Proteins in a mitochondria-enriched fraction of human HEK293 cells (1 to 219 of 1759)

Human embryonic kidney HEK293 cells were fractionated to enrich mitochondria. The proteins were separated by one-dimensional gel electrophoresis, and each band was digested with trypsin for shotgun mass spectrometry. The study searched for 'missing proteins', human genes that still lack convincing evidence at the protein level, so it favoured deep coverage over exact quantification.

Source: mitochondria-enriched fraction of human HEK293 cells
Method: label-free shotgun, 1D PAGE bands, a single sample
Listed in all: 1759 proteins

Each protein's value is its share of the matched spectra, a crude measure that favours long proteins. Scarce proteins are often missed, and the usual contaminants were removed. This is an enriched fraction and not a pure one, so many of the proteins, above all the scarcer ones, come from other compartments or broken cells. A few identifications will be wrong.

Rank,Gene name,Protein id,Protein name,Share (%),Annotated in
1,HSPD1,P10809,"60 kDa heat shock protein, mitochondrial",3.7,mitochondrion
2,ATP5F1B,P06576,"ATP synthase F(1) complex subunit beta, mitochondrial",2.3,mitochondrion
3,HSPA9,P38646,"Stress-70 protein, mitochondrial",1.7,mitochondrion and nucleus
4,ATP5F1A,P25705,"ATP synthase F(1) complex subunit alpha, mitochondrial",1.4,mitochondrion and cell membrane
5,C1QBP,Q07021,"Complement component 1 Q subcomponent-binding protein, mitochondrial",1.4,mitochondrion and nucleus
6,MDH2,P40926,"Malate dehydrogenase, mitochondrial",1.4,mitochondrion
7,LRPPRC,P42704,"Leucine-rich PPR motif-containing protein, mitochondrial",1.2,mitochondrion and nucleus
8,TRAP1,Q12931,"Heat shock protein 75 kDa, mitochondrial",0.84,mitochondrion
9,OAT,P04181,"Ornithine aminotransferase, mitochondrial",0.84,mitochondrion
10,SLC25A5,P05141,ADP/ATP translocase 2,0.77,mitochondrion and membrane
11,HADHA,P40939,"Trifunctional enzyme subunit alpha, mitochondrial",0.68,mitochondrion
12,HSD17B10,Q99714,3-hydroxyacyl-CoA dehydrogenase type-2,0.67,mitochondrion
13,TUFM,P49411,"Elongation factor Tu, mitochondrial",0.66,mitochondrion
14,VDAC1,P21796,Non-selective voltage-gated ion channel VDAC1,0.59,mitochondrion and cell membrane
15,ACTB/ACTG1,P60709,"Actin, cytoplasmic 1",0.57,cytoplasm and cytoskeleton
16,STOML2,Q9UJZ1,"Stomatin-like protein 2, mitochondrial",0.56,cell membrane and mitochondrion
17,UQCRC2,P22695,"Cytochrome b-c1 complex subunit 2, mitochondrial",0.56,mitochondrion
18,PHB2,Q99623,Prohibitin-2,0.55,mitochondrion and cytoplasm
19,SDHA,P31040,"Succinate dehydrogenase [ubiquinone] flavoprotein subunit, mitochondrial",0.55,mitochondrion
20,AIFM1,O95831,"Apoptosis-inducing factor 1, mitochondrial",0.54,mitochondrion and cytoplasm
21,PHB1,P35232,Prohibitin 1,0.52,mitochondrion and nucleus
22,UQCRC1,P31930,"Cytochrome b-c1 complex subunit 1, mitochondrial",0.51,mitochondrion
23,PRDX3,P30048,"Thioredoxin-dependent peroxide reductase, mitochondrial",0.51,mitochondrion and cytoplasm
24,SHMT2,P34897,"Serine hydroxymethyltransferase, mitochondrial",0.5,mitochondrion and cytoplasm
25,PDHA1,P08559,"Pyruvate dehydrogenase E1 component subunit alpha, somatic form, mitochondrial",0.47,mitochondrion
26,ECHS1,P30084,"Enoyl-CoA hydratase, mitochondrial",0.45,mitochondrion
27,ALDH1B1,P30837,"Aldehyde dehydrogenase X, mitochondrial",0.43,mitochondrion
28,GAPDH,P04406,Glyceraldehyde-3-phosphate dehydrogenase,0.41,cytoplasm and cytosol
29,CS,O75390,"Citrate synthase, mitochondrial",0.41,mitochondrion
30,SLC25A13,Q9UJS0,"Electrogenic aspartate/glutamate antiporter SLC25A13, mitochondrial",0.41,mitochondrion
31,ALDH2,P05091,"Aldehyde dehydrogenase, mitochondrial",0.4,mitochondrion
32,HADH,Q16836,"Hydroxyacyl-coenzyme A dehydrogenase, mitochondrial",0.38,mitochondrion
33,PLS3,P13797,Plastin-3,0.38,cytoplasm
34,ETFA,P13804,"Electron transfer flavoprotein subunit alpha, mitochondrial",0.37,mitochondrion
35,NDUFS1,P28331,"NADH-ubiquinone oxidoreductase 75 kDa subunit, mitochondrial",0.36,mitochondrion
36,AK2,P54819,"Adenylate kinase 2, mitochondrial",0.36,mitochondrion
37,PDHB,P11177,"Pyruvate dehydrogenase E1 component subunit beta, mitochondrial",0.35,mitochondrion
38,ENO1,P06733,Alpha-enolase,0.35,cytoplasm and cell membrane
39,GOT2,P00505,"Aspartate aminotransferase, mitochondrial",0.35,mitochondrion and cell membrane
40,DLD,P09622,"Dihydrolipoyl dehydrogenase, mitochondrial",0.35,mitochondrion and nucleus
41,TOMM40,O96008,Mitochondrial import receptor subunit TOM40 homolog,0.34,mitochondrion
42,ACAT1,P24752,"Acetyl-CoA acetyltransferase, mitochondrial",0.34,mitochondrion
43,HSPA8,P11142,Heat shock cognate 71 kDa protein,0.34,cytoplasm and melanosome
44,DLAT,P10515,"Dihydrolipoyllysine-residue acetyltransferase component of pyruvate dehydrogenase complex, mitochondrial",0.33,mitochondrion
45,FH,P07954,"Fumarate hydratase, mitochondrial",0.32,mitochondrion and cytoplasm
46,ACADM,P11310,"Medium-chain specific acyl-CoA dehydrogenase, mitochondrial",0.3,mitochondrion
47,TUBB,P07437,Tubulin beta chain,0.29,cytoplasm and cytoskeleton
48,HDHD5,Q9BXW7,Haloacid dehalogenase-like hydrolase domain-containing 5,0.28,
49,SSBP1,Q04837,"Single-stranded DNA-binding protein, mitochondrial",0.28,mitochondrion
50,DARS2,Q6PI48,"Aspartate--tRNA ligase, mitochondrial",0.28,mitochondrion
51,ME2,P23368,"NAD-dependent malic enzyme, mitochondrial",0.27,mitochondrion
52,LONP1,P36776,"Lon protease homolog, mitochondrial",0.26,mitochondrion
53,VDAC2,P45880,Non-selective voltage-gated ion channel VDAC2,0.26,mitochondrion and membrane
54,HSPA1A/HSPA1B,P0DMV8,Heat shock 70 kDa protein 1A,0.26,cytoplasm and nucleus
55,NDUFS2,O75306,"NADH dehydrogenase [ubiquinone] iron-sulfur protein 2, mitochondrial",0.26,mitochondrion
56,ALDOA,P04075,Fructose-bisphosphate aldolase A,0.26,cytoplasm and myofibril
57,HADHB,P55084,"Trifunctional enzyme subunit beta, mitochondrial",0.25,mitochondrion and endoplasmic reticulum
58,PMPCA,Q10713,Mitochondrial-processing peptidase subunit alpha,0.25,mitochondrion
59,HSPA5,P11021,Endoplasmic reticulum chaperone BiP,0.25,endoplasmic reticulum and melanosome
60,ALDH18A1,P54886,Delta-1-pyrroline-5-carboxylate synthase,0.25,mitochondrion
61,GLUD1,P00367,"Glutamate dehydrogenase 1, mitochondrial",0.25,mitochondrion and endoplasmic reticulum
62,ATAD3A,Q9NVI7,ATPase family AAA domain-containing protein 3A,0.24,mitochondrion
63,PKM,P14618,Pyruvate kinase PKM,0.24,cytoplasm and nucleus
64,FASN,P49327,Fatty acid synthase,0.23,cytoplasm and melanosome
65,EEF1A1,P68104,Elongation factor 1-alpha 1,0.23,cytoplasm and nucleus
66,CYB5R3,P00387,NADH-cytochrome b5 reductase 3,0.23,endoplasmic reticulum and mitochondrion
67,TBRG4,Q969Z0,FAST kinase domain-containing protein 4,0.22,mitochondrion
68,LAP3,P28838,Cytosol aminopeptidase,0.22,cytoplasm
69,LDHA,P00338,L-lactate dehydrogenase A chain,0.22,cytoplasm
70,MCCC2,Q9HCC0,"Methylcrotonoyl-CoA carboxylase beta chain, mitochondrial",0.22,mitochondrion
71,MRPL4,Q9BYD3,Large ribosomal subunit protein uL4m,0.22,mitochondrion
72,ATP5PO,P48047,"ATP synthase peripheral stalk subunit OSCP, mitochondrial",0.22,mitochondrion
73,CKB,P12277,Creatine kinase B-type,0.22,cytoplasm and cytosol
74,CLTC,Q00610,Clathrin heavy chain 1,0.22,cytoplasmic vesicle membrane and membrane
75,CYC1,P08574,"Cytochrome c1, heme protein, mitochondrial",0.22,mitochondrion
76,MTHFD2,P13995,"Bifunctional methylenetetrahydrofolate dehydrogenase/cyclohydrolase, mitochondrial",0.21,mitochondrion
77,RPN2,P04844,Dolichyl-diphosphooligosaccharide--protein glycosyltransferase subunit 2,0.21,endoplasmic reticulum
78,ACOT1,Q86TX2,Acyl-coenzyme A thioesterase 1,0.21,cytoplasm and cytosol
79,SUCLG2,Q96I99,"Succinate--CoA ligase [GDP-forming] subunit beta, mitochondrial",0.2,mitochondrion
80,OXCT1,P55809,"Succinyl-CoA:3-ketoacid coenzyme A transferase 1, mitochondrial",0.2,mitochondrion
81,HSDL2,Q6YN16,Hydroxysteroid dehydrogenase-like protein 2,0.2,peroxisome and mitochondrion
82,NDUFS3,O75489,"NADH dehydrogenase [ubiquinone] iron-sulfur protein 3, mitochondrial",0.2,mitochondrion
83,PYCR2,Q96C36,Pyrroline-5-carboxylate reductase 2,0.2,cytoplasm and mitochondrion
84,ATP5F1C,P36542,"ATP synthase F(1) complex subunit gamma, mitochondrial",0.2,mitochondrion
85,AGK,Q53H12,"Acylglycerol kinase, mitochondrial",0.19,mitochondrion
86,IQGAP1,P46940,Ras GTPase-activating-like protein IQGAP1,0.19,cell membrane and nucleus
87,LDHB,P07195,L-lactate dehydrogenase B chain,0.19,cytoplasm and mitochondrion
88,DLST,P36957,"Dihydrolipoyllysine-residue succinyltransferase component of 2-oxoglutarate dehydrogenase complex, mitochondrial",0.19,mitochondrion and nucleus
89,PMPCB,O75439,Mitochondrial-processing peptidase subunit beta,0.19,mitochondrion
90,TIMM50,Q3ZCQ8,Mitochondrial import inner membrane translocase subunit TIM50,0.19,mitochondrion and nucleus
91,TIMM44,O43615,Mitochondrial import inner membrane translocase subunit TIM44,0.18,mitochondrion
92,RAB7A,P51149,Ras-related protein Rab-7a,0.18,cytoplasmic vesicle and phagosome membrane
93,DHX30,Q7L2E3,ATP-dependent RNA helicase DHX30,0.18,cytoplasm and mitochondrion
94,MRPL15,Q9P015,Large ribosomal subunit protein uL15m,0.18,mitochondrion
95,SLC1A5,Q15758,Neutral amino acid transporter B(0),0.18,cell membrane and melanosome
96,DAP3,P51398,Small ribosomal subunit protein mS29,0.18,mitochondrion
97,MRPS27,Q92552,Small ribosomal subunit protein mS27,0.18,cytoplasm and mitochondrion
98,SUCLG1,P53597,"Succinate--CoA ligase [ADP/GDP-forming] subunit alpha, mitochondrial",0.18,mitochondrion
99,DNAJA3,Q96EY1,"DnaJ homolog subfamily A member 3, mitochondrial",0.18,mitochondrion and cytoplasm
100,SLC25A11,Q02978,Mitochondrial 2-oxoglutarate/malate carrier protein,0.18,mitochondrion
101,MRPL44,Q9H9J2,Large ribosomal subunit protein mL44,0.18,mitochondrion
102,PRDX5,P30044,"Peroxiredoxin-5, mitochondrial",0.17,mitochondrion and cytoplasm
103,IDH3A,P50213,"Isocitrate dehydrogenase [NAD] subunit alpha, mitochondrial",0.17,mitochondrion
104,MRPL28,Q13084,Large ribosomal subunit protein bL28m,0.17,mitochondrion
105,IDH2,P48735,"Isocitrate dehydrogenase [NADP], mitochondrial",0.17,mitochondrion
106,COX5A,P20674,"Cytochrome c oxidase subunit 5A, mitochondrial",0.17,mitochondrion
107,SAMM50,Q9Y512,Sorting and assembly machinery component 50 homolog,0.17,mitochondrion and cytoplasm
108,GLS,O94925,"Glutaminase kidney isoform, mitochondrial",0.17,mitochondrion and cytoplasm
109,YARS2,Q9Y2Z4,"Tyrosine--tRNA ligase, mitochondrial",0.17,mitochondrion
110,CLPX,O76031,"ATP-dependent clpX-like chaperone, mitochondrial",0.17,mitochondrion
111,SLC25A6,P12236,ADP/ATP translocase 3,0.17,mitochondrion and membrane
112,TOMM70,O94826,Mitochondrial import receptor subunit TOM70,0.16,mitochondrion
113,MRPL37,Q9BZE1,Large ribosomal subunit protein mL37,0.16,mitochondrion
114,GRSF1,Q12849,G-rich sequence factor 1,0.16,mitochondrion and cytoplasm
115,PDIA6,Q15084,Protein disulfide-isomerase A6,0.16,endoplasmic reticulum and cell membrane
116,MRPS22,P82650,Small ribosomal subunit protein mS22,0.16,mitochondrion
117,RPN1,P04843,Dolichyl-diphosphooligosaccharide--protein glycosyltransferase subunit 1,0.16,endoplasmic reticulum and melanosome
118,VIM,P08670,Vimentin,0.16,cytoplasm and cytoskeleton
119,CCT6A,P40227,T-complex protein 1 subunit zeta,0.16,cytoplasm
120,AARS2,Q5JTZ9,"Alanine--tRNA ligase, mitochondrial",0.16,mitochondrion
121,MRPS9,P82933,Small ribosomal subunit protein uS9m,0.16,mitochondrion
122,ISOC2,Q96AB3,Isochorismatase domain-containing protein 2,0.16,cytoplasm and nucleus
123,ACAA2,P42765,"3-ketoacyl-CoA thiolase, mitochondrial",0.15,mitochondrion
124,EEF2,P13639,Elongation factor 2,0.15,cytoplasm and nucleus
125,LRRC59,Q96AG4,Leucine-rich repeat-containing protein 59,0.15,microsome membrane and endoplasmic reticulum
126,NT5DC2,Q9H857,5'-nucleotidase domain-containing protein 2,0.15,cytoplasm
127,SFXN1,Q9H9B4,Sideroflexin-1,0.15,mitochondrion
128,GPD2,P43304,"Glycerol-3-phosphate dehydrogenase, mitochondrial",0.15,mitochondrion
129,DYNC1H1,Q14204,Cytoplasmic dynein 1 heavy chain 1,0.15,cytoplasm and cytoskeleton
130,BCS1L,Q9Y276,Mitochondrial chaperone BCS1,0.15,mitochondrion
131,CCT7,Q99832,T-complex protein 1 subunit eta,0.15,cytoplasm
132,TRMT10C,Q7L0Y3,tRNA methyltransferase 10 homolog C,0.15,mitochondrion
133,CFL1,P23528,Cofilin-1,0.15,nucleus and cytoplasm
134,PDIA3,P30101,Protein disulfide-isomerase A3,0.15,endoplasmic reticulum and melanosome
135,HSD17B4,P51659,Peroxisomal multifunctional enzyme type 2,0.15,peroxisome
136,ABHD10,Q9NUJ1,"Palmitoyl-protein thioesterase ABHD10, mitochondrial",0.15,mitochondrion
137,MTHFD1L,Q6UB35,"Monofunctional C1-tetrahydrofolate synthase, mitochondrial",0.15,mitochondrion
138,PCK2,Q16822,"Phosphoenolpyruvate carboxykinase [GTP], mitochondrial",0.14,mitochondrion
139,CPT2,P23786,"Carnitine O-palmitoyltransferase 2, mitochondrial",0.14,mitochondrion
140,PPA2,Q9H2U2,"Inorganic pyrophosphatase 2, mitochondrial",0.14,mitochondrion
141,EPB41L2,O43491,Band 4.1-like protein 2,0.14,cytoplasm and cytoskeleton
142,FLNB,O75369,Filamin-B,0.14,cytoplasm and cell cortex
143,ATP5F1D,P30049,"ATP synthase F(1) complex subunit delta, mitochondrial",0.14,mitochondrion
144,TTC19,Q6DKK2,"Tetratricopeptide repeat protein 19, mitochondrial",0.14,mitochondrion
145,MGME1,Q9BQP7,Mitochondrial genome maintenance exonuclease 1,0.14,mitochondrion
146,ATP1B3,P54709,Sodium/potassium-transporting ATPase subunit beta-3,0.14,apical cell membrane and basolateral cell membrane
147,PITRM1,Q5JRX3,"Presequence protease, mitochondrial",0.14,mitochondrion
148,UQCRFS1,P47985,"Cytochrome b-c1 complex subunit Rieske, mitochondrial",0.14,mitochondrion
149,MTX2,O75431,Metaxin-2,0.14,mitochondrion
150,ECI2,O75521,Enoyl-CoA delta isomerase 2,0.14,mitochondrion and peroxisome
151,AGPS,O00116,"Alkyldihydroxyacetonephosphate synthase, peroxisomal",0.14,peroxisome
152,VDAC3,Q9Y277,Non-selective voltage-gated ion channel VDAC3,0.14,mitochondrion and membrane
153,GARS1,P41250,Glycine--tRNA ligase,0.14,cytoplasm and cell projection
154,PTGES2,Q9H7Z7,Prostaglandin E synthase 2,0.14,Golgi and cytoplasm
155,ALDH7A1,P49419,Alpha-aminoadipic semialdehyde dehydrogenase,0.13,cytoplasm and cytosol
156,ATP5PD,O75947,"ATP synthase peripheral stalk subunit d, mitochondrial",0.13,mitochondrion
157,YME1L1,Q96TA2,ATP-dependent zinc metalloprotease YME1L1,0.13,mitochondrion
158,YWHAZ,P63104,14-3-3 protein zeta/delta,0.13,cytoplasm and melanosome
159,P4HB,P07237,Protein disulfide-isomerase,0.13,endoplasmic reticulum and melanosome
160,CLPB,Q9H078,Mitochondrial disaggregase,0.13,mitochondrion
161,PDE12,Q6L8Q7,"2',5'-phosphodiesterase 12",0.13,mitochondrion
162,TCP1,P17987,T-complex protein 1 subunit alpha,0.13,cytoplasm and cytosol
163,GATB,O75879,"Glutamyl-tRNA(Gln) amidotransferase subunit B, mitochondrial",0.13,mitochondrion
164,PDIA4,P13667,Protein disulfide-isomerase A4,0.13,endoplasmic reticulum and melanosome
165,IARS2,Q9NSE4,"Isoleucine--tRNA ligase, mitochondrial",0.12,mitochondrion
166,RMDN1,Q96DB5,Regulator of microtubule dynamics protein 1,0.12,cytoplasm and cytoskeleton
167,NDUFA9,Q16795,"NADH dehydrogenase [ubiquinone] 1 alpha subcomplex subunit 9, mitochondrial",0.12,mitochondrion
168,SPTAN1,Q13813,"Spectrin alpha chain, non-erythrocytic 1",0.12,cytoplasm and cytoskeleton
169,CPOX,P36551,"Oxygen-dependent coproporphyrinogen-III oxidase, mitochondrial",0.12,mitochondrion
170,DNAJC11,Q9NVH1,DnaJ homolog subfamily C member 11,0.12,mitochondrion
171,SLC3A2,P08195,Amino acid transporter heavy chain SLC3A2,0.12,apical cell membrane and cell membrane
172,ACADSB,P45954,"Short/branched chain specific acyl-CoA dehydrogenase, mitochondrial",0.12,mitochondrion
173,SOD2,P04179,"Superoxide dismutase [Mn], mitochondrial",0.12,mitochondrion
174,HINT2,Q9BX68,Adenosine 5'-monophosphoramidase HINT2,0.12,mitochondrion
175,HTRA2,O43464,"Serine protease HTRA2, mitochondrial",0.11,mitochondrion and endoplasmic reticulum
176,TPI1,P60174,Triosephosphate isomerase,0.11,cytoplasm
177,COX11,Q9Y6N1,"Cytochrome c oxidase assembly protein COX11, mitochondrial",0.11,mitochondrion
178,IRS4,O14654,Insulin receptor substrate 4,0.11,cell membrane
179,TACO1,Q9BSH4,Translational activator of cytochrome c oxidase 1,0.11,mitochondrion
180,MRPL10,Q7Z7H8,Large ribosomal subunit protein uL10m,0.11,mitochondrion
181,CCT2,P78371,T-complex protein 1 subunit beta,0.11,cytoplasm
182,ACADVL,P49748,"Very long-chain specific acyl-CoA dehydrogenase, mitochondrial",0.11,mitochondrion
183,OGDH,Q02218,2-oxoglutarate dehydrogenase complex component E1,0.11,mitochondrion and nucleus
184,RARS2,Q5T160,"Probable arginine--tRNA ligase, mitochondrial",0.11,mitochondrion
185,FLNA,P21333,Filamin-A,0.11,cytoplasm and cell cortex
186,L2HGDH,Q9H9P8,"L-2-hydroxyglutarate dehydrogenase, mitochondrial",0.11,mitochondrion
187,ABCB10,Q9NRK6,"ATP-binding cassette sub-family B member 10, mitochondrial",0.11,mitochondrion
188,IPO5,O00410,Importin-5,0.11,cytoplasm and nucleus
189,ABCB7,O75027,"Iron-sulfur clusters transporter ABCB7, mitochondrial",0.11,mitochondrion
190,ECI1,P42126,"Enoyl-CoA delta isomerase 1, mitochondrial",0.11,mitochondrion
191,MCAT,Q8IVS2,"Malonyl-CoA-acyl carrier protein transacylase, mitochondrial",0.11,mitochondrion
192,SLC25A3,Q00325,Solute carrier family 25 member 3,0.11,mitochondrion
193,MRPS25,P82663,Small ribosomal subunit protein mS25,0.11,mitochondrion
194,SLC25A12,O75746,"Electrogenic aspartate/glutamate antiporter SLC25A12, mitochondrial",0.11,mitochondrion
195,NDUFV1,P49821,"NADH dehydrogenase [ubiquinone] flavoprotein 1, mitochondrial",0.11,mitochondrion
196,PGK1,P00558,Phosphoglycerate kinase 1,0.11,cytoplasm and cytosol
197,GSTP1,P09211,Glutathione S-transferase P,0.11,cytoplasm and mitochondrion
198,NAXE,Q8NCW5,NAD(P)H-hydrate epimerase,0.11,mitochondrion and secreted
199,FLAD1,Q8NFF5,FAD synthase,0.11,mitochondrion and cytoplasm
200,PREPL,Q4J6C6,Prolyl endopeptidase-like,0.11,cytoplasm and cytosol
201,ATAD1,Q8NBU5,Outer mitochondrial transmembrane helix translocase,0.11,mitochondrion and peroxisome
202,ACAD9,Q9H845,"Complex I assembly factor ACAD9, mitochondrial",0.11,mitochondrion
203,RMDN3,Q96TC7,Regulator of microtubule dynamics protein 3,0.1,mitochondrion and cytoplasm
204,MRPS31,Q92665,Small ribosomal subunit protein mS31,0.1,mitochondrion
205,DDOST,P39656,Dolichyl-diphosphooligosaccharide--protein glycosyltransferase 48 kDa subunit,0.1,endoplasmic reticulum
206,GTPBP10,A4D1E9,GTP-binding protein 10,0.1,nucleus and nucleolus
207,GUF1,Q8N442,"Translation factor GUF1, mitochondrial",0.1,mitochondrion
208,MRPL1,Q9BYD6,Large ribosomal subunit protein uL1m,0.1,mitochondrion
209,COQ8A,Q8NI60,"Atypical kinase COQ8A, mitochondrial",0.1,mitochondrion
210,TLN1,Q9Y490,Talin-1,0.1,cell projection and ruffle membrane
211,CKMT1A,P12532,"Creatine kinase U-type, mitochondrial",0.1,mitochondrion
212,CPS1,P31327,"Carbamoyl-phosphate synthase [ammonia], mitochondrial",0.1,mitochondrion and nucleus
213,IVD,P26440,"Isovaleryl-CoA dehydrogenase, mitochondrial",0.098,mitochondrion
214,TSFM,P43897,"Elongation factor Ts, mitochondrial",0.098,mitochondrion
215,POLRMT,O00411,"DNA-directed RNA polymerase, mitochondrial",0.098,mitochondrion
216,MT-CO2,P00403,Cytochrome c oxidase subunit 2,0.098,mitochondrion
217,GFM1,Q96RP9,"Elongation factor G, mitochondrial",0.096,mitochondrion
218,MAVS,Q7Z434,Mitochondrial antiviral-signaling protein,0.096,mitochondrion and peroxisome
219,MRPL23,Q16540,Large ribosomal subunit protein uL23m,0.096,mitochondrion

The top of the list is dominated by mitochondrial matrix chaperones (HSPD1, HSPA9, TRAP1), ATP synthase subunits and TCA-cycle enzymes such as MDH2, CS and FH. This points to good organelle enrichment. Abundant cytosolic proteins such as actin, GAPDH, ENO1 and HSPA8 are still present at lower levels as carryover.